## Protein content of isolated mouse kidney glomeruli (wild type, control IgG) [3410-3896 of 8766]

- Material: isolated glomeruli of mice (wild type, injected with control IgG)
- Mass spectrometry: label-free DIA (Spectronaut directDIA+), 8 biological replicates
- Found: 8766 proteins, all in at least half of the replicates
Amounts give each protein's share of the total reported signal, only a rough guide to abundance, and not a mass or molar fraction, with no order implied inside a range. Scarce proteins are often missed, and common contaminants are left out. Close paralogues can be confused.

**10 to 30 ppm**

- Aacs
- Aadat
- Abcb10
- Abcb8
- Abcc1
- Acaca
- Acot13
- Adam22
- Adamts5
- Adck1
- Adcy6
- Adcy9
- Adgrg1
- Adnp
- Ado
- Afg1l
- Agap1
- Agap3
- Akr1c21
- Akt2
- Aldh16a1
- Alg2
- Amfr
- Amotl1
- Amt
- Anapc1
- Ap1s1
- Aplp2
- Arap1
- Arfgap3
- Arfgef1
- Arhgap28
- Arhgap45
- Arhgap5
- Arl2
- Ash2l
- Aspn
- Aspscr1
- Atp5mk
- Atp6v1e2
- Atp6v1f
- Atrx
- Axl
- Bag1
- Bclaf3
- Bnip2
- Bod1l
- Bpifa2
- Brox
- Btaf1
- Btd
- Camk2g
- Card19
- Carm1
- Cars1
- Cc2d1a
- Cc2d1b
- Ccdc102a
- Ccdc25
- Ccdc51
- Ccdc91
- Ccny
- Cct6b
- Cda
- Cdc14a
- Cdc34
- Cdk4
- Cdk5rap3
- Cep170
- Cfhr2
- Chchd5
- Chchd7
- Chmp2b
- Chmp5
- Cic
- Cisd3
- Cldnd1
- Clybl
- Cnot3
- Cnpy3
- Col6a5
- Comtd1
- Cops7a
- Coq10a
- Coq6
- Cox6c
- Cpsf4
- Crlf3
- Cstb
- Cth
- Ctsc
- Cubn
- Cwc25
- Cyrib
- Dach1
- Dbi
- Dcaf1
- Dctn6
- Ddi2
- Ddt
- Ddx54
- Dennd4c
- Derl1
- Dgkd
- Dhtkd1
- Dido1
- Dlgap4
- Dnajb2
- Dnajc17
- Dnase1
- Dph7
- Dpp8
- Dst
- Dyrk1a
- Ecsit
- Ednrb
- Eif2b2
- Eif2b3
- Eif2d
- Elp3
- Elp6
- Emilin1
- Ensa
- Epha2
- Eps8
- Exoc3l4
- Exosc6
- Fam107b
- Fam177a1
- Fam32a
- Fam3c
- Fam91a1
- Fam98a
- Fancm
- Fat1
- Fli1
- Fry
- Fto
- Fut8
- G3bp2
- Gabarapl2
- Galnt1
- Galnt10
- Gas2
- Gatad2b
- Gbp3
- Gca
- Gcdh
- Gemin5
- Gfer
- Gga1
- Gmppa
- Gna12
- Gnb4
- Golga2
- Golph3
- Gosr1
- Gpc6
- Gprc5c
- Grap
- Gripap1
- Grk2
- Gtf3c1
- Gtf3c3
- H1-2
- H1f10
- Hbs1l
- Hcls1
- Heatr1
- Hectd3
- Hmbox1
- Hs1bp3
- Htatip2
- Hycc1
- Iah1
- Ifit1bl1
- Ifitm2
- Ighg3
- Ighv6-6
- Igkv1-135
- Igkv12-41
- Igkv17-127
- Igsf8
- Il6st
- Ino80
- Ints5
- Irag1
- Irgq
- Itch
- Itfg1
- Jpt2
- Kalrn
- Kcnj5
- Kdm2a
- Kdm3a
- Kpna1
- Lancl1
- Lancl2
- Larp1
- Llgl1
- Lpl
- Lrch4
- Lrrc40
- Lsm8
- Ltbp1
- Luc7l
- Luc7l3
- Lxn
- Lzic
- Lztfl1
- Mad1l1
- Malt1
- Maob
- Map1a
- Map1b
- Map4k2
- Map4k3
- Map6
- Map7d1
- Mcat
- Me2
- Mecom
- Memo1
- Mfn2
- Micu2
- Mien1
- Mios
- Mlkl
- Mlycd
- Mmaa
- Mocs1
- Mocs3
- Mov10
- Mphosph8
- Mrpl38
- Mrpl4
- Mrps16
- Mrps28
- Mrps5
- Mrto4
- Mtm1
- Mtmr3
- Mtmr6
- Naa35
- Nab1
- Nat10
- Nbea
- Ndufs5
- Nf1
- Ngp
- Nipsnap1
- Nlrx1
- Nod1
- Nol11
- Npc2
- Nqo1
- Nr2f2
- Nudcd1
- Nudt12
- Nudt16l1
- Nup153
- Nup188
- Nup210
- Nup37
- Nup43
- Nup85
- Nutf2
- Nvl
- Ogfr
- Optn
- Osbpl10
- Osbpl8
- Otud4
- Ovca2
- Oxa1l
- Oxr1
- Ig heavy chain V-III region J606 (P01801)
- Ig alpha chain C region (P01878)
- P4ha2
- Pak4
- Pank4
- Pbld1
- Pbrm1
- Pcyt2
- Pdcd4
- Pdcl
- Pdcl3
- Pde12
- Pdpr
- Pdzk1ip1
- Pear1
- Pex19
- Phf1
- Phf11
- Phyhip
- Pik3c2a
- Pik3r4
- Pitpnc1
- Pkp2
- Plcg2
- Plekha2
- Plin3
- Plxna1
- Plxna4
- Pm20d1
- Pnpo
- Pofut1
- Poldip3
- Polr2d
- Polr2g
- Pon2
- Ppat
- Ppcs
- Ppfia1
- Ppic
- Ppif
- Ppox
- Ppp1r13b
- Ppp1r21
- Ppp1r8
- Ppp4r3a
- Ppp5c
- Prkab1
- Prkar2b
- Prkci
- Procr
- Psmc6
- Psmg1
- Pten
- Ptpn13
- Ptpn2
- Pum3
- Pyroxd2
- Qsox2
- Rab33b
- Rab8a
- Rabac1
- Rabep1
- Rabif
- Ralbp1
- Rassf8
- Rbfox2
- Rbm22
- Rbm5
- Rbpj
- Reps1
- Rheb
- Rhod
- Rhoq
- Rnf113a2
- Rnf121
- Rnf20
- Romo1
- Rpe
- Rpl32-ps
- Rpl38
- Rpp30
- Rps6ka5
- Rrp1
- Rwdd1
- Rwdd4
- Rybp
- S100a11
- S100a4
- Samsn1
- Sap18
- Scfd1
- Scrn3
- Sdc4
- Sdcbp
- Sdf2
- Sel1l
- Septin5
- Sf3a2
- Sh2d4a
- Sh3bp4
- Shoc2
- Shroom2
- Shroom4
- Sidt2
- Sigmar1
- Sike1
- Sipa1l2
- Slc22a6
- Slc23a2
- Slc27a4
- Slc30a1
- Slc44a4
- Slc4a1
- Slc4a3
- Smad4
- Smad5
- Smap1
- Smndc1
- Snrnp27
- Snrpf
- Snta1
- Snx18
- Sort1
- Sos1
- Sos2
- Srpra
- Srprb
- Srsf11
- St6galnac3
- Stbd1
- Stk10
- Stk25
- Stxbp5
- Suds3
- Sult1c2
- Synm
- Taf7
- Taok1
- Tapt1
- Tax1bp1
- Tbcel
- Terf2
- Tex264
- Tgfb1
- Tha1
- Thoc7
- Timm13
- Timm17b
- Tjap1
- Tlr3
- Tm9sf1
- Tmem245
- Tmlhe
- Tmppe
- Tmub1
- Tnpo3
- Toe1
- Tollip
- Tor1b
- Tra2a
- Traf7
- Trappc1
- Trappc9
- Trir
- Trmt2a
- Trpm4
- Tspan6
- Ttc1
- Ttc28
- Ttc38
- Ttyh3
- Tuba4a
- Tubg2
- Tusc3
- Uba6
- Ube2r2
- Ube2v2
- Ube4b
- Ubp1
- Ubxn4
- Umps
- Uqcc1
- Usp47
- Vamp7
- Vamp8
- Vangl1
- Vbp1
- Vcpip1
- Vezf1
- Vps13a
- Vps39
- Vrk1
- Vwf
- Wdr11
- Wdr43
- Wdr77
- Wipf2
- Wipf3
- Wrnip1
- Wwp2
- Xpc
- Xrn1
- Ylpm1
- Yme1l1
- Zc3h13
- Zc3h18
- Zc3h4
- Zcchc8
- Znf326
- Znf638
- Znf830